CNAG_06900 – 2,3-bisphosphoglycerate-independent phosphoglycerate mutase, Cryptococcus neoformans

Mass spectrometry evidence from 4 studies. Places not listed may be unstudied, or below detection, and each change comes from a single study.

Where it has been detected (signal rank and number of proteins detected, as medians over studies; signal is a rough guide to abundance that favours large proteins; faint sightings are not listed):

cultured cells [rank 110 of 2700 (3 studies, 97 to 120)]

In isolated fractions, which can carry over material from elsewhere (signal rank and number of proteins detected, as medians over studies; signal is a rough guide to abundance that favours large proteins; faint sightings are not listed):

cultured cells, cytoplasm [rank 98 of 820 (1 study)]

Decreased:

DMEM at 37°C and 5% CO2 vs YPD at 30°C, wild type, in Cryptococcus neoformans KN99 cells: 1.6x (n=4)